Title: Sall3 Sal-like protein 3 in Mus musculus

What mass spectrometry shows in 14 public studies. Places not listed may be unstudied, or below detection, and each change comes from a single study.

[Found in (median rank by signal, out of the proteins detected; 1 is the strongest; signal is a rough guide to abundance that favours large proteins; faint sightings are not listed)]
  posterior presomitic mesoderm	rank 2300 of 7400 (1 study)
  anterior presomitic mesoderm	rank 3000 of 7500 (1 study)
  somites	rank 3500 of 7500 (1 study)
  spinal cord stem cell cultures	rank 3700 of 7700 (1 study)
  retinal progenitor cells	rank 2900 of 4700 (1 study)
  spinal cord neural stem cells	rank 3200 of 5400 (1 study)
  embryo	rank 3800 of 5700 (1 study)
  microglia	rank 4700 of 7000 (3 studies, 4200 to 4800)

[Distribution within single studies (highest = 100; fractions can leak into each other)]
  posterior presomitic mesoderm 100, anterior presomitic mesoderm 47, somites 35

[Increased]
  72 h vs 0 h [mouse embryonic stem cell-derived gastruloids]: quantified only in 72 h (n=3)
  96 h vs 0 h [mouse embryonic stem cell-derived gastruloids]: quantified only in 96 h (n=3)
  120 h vs 0 h [mouse embryonic stem cell-derived gastruloids]: quantified only in 120 h (n=3)

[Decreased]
  retinoic acid (36 h) vs untreated [in vitro cultured undifferentiated spermatogonia from mouse testis]: 1.7-fold (n=3)

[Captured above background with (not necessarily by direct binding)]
  Mta2-GFP pull-down vs untagged control pull-down [anti-GFP pull-downs from nuclear extracts of mouse E14 embryonic stem cells]: 220-fold (n=3, technical repeats)
  Mta2-GFP pull-down vs untagged control pull-down, both after Mbd3 deletion [anti-GFP pull-downs from nuclear extracts of mouse E14 embryonic stem cells]: 110-fold (n=3, technical repeats)
  Mta3-FLAG pull-down vs untagged control pull-down [anti-FLAG pull-downs from nuclear extracts of mouse E14 embryonic stem cells]: quantified only in Mta3 bait (n=3, technical repeats)
  Mta3-FLAG pull-down vs untagged control pull-down, both after Mbd3 deletion [anti-FLAG pull-downs from nuclear extracts of mouse E14 embryonic stem cells]: quantified only in Mta3 bait Mbd3 deleted (n=3, technical repeats)
  biotin-MBD2a pull-down vs control pull-down [streptavidin pull-downs from nuclear extracts of mouse embryonic stem cells]: quantified only in MBD2a bait (n=3)
  BIN1 isoform 1-TurboID vs cytosolic TurboID proximity labeling [streptavidin pull-downs of TurboID-biotinylated proteins from mouse N2a neuroblastoma cells stably expressing TurboID, labelled with 50 µM biotin for 30 min]: 3.5-fold (n=3)

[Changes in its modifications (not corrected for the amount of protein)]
  S1216 phosphorylation (UID48758): 0.1 Gy X-rays vs unirradiated, 0.5 h after irradiation [mouse IB10 embryonic stem cells]: 1.7-fold lower (n=6)
  S1288 phosphorylation (Q62255): 72 h of epiblast-like cell induction vs untreated [mouse embryonic stem cells (E14TG2a) differentiated towards epiblast-like cells]: quantified only in 0 min (n=4)
  S646 phosphorylation (Q62255): 4OHT induction of cRAF-ErT2 (2 h) vs non-induced, both with DMSO [Erk1-knockout, Erk2-null mouse embryonic stem cells expressing analogue-sensitive Erk2 Q103A and inducible cRAF-ErT2]: 2.1-fold higher (n=3)
  S646 phosphorylation (Q62255): 1-NM-PP1 vs DMSO pretreatment, both with 4OHT induction [Erk1-knockout, Erk2-null mouse embryonic stem cells expressing analogue-sensitive Erk2 Q103A and inducible cRAF-ErT2]: 1.9-fold lower (n=3)
  S932 phosphorylation (Q62255): 72 h of epiblast-like cell induction vs untreated [mouse embryonic stem cells (E14TG2a) differentiated towards epiblast-like cells]: 10-fold lower (n=4)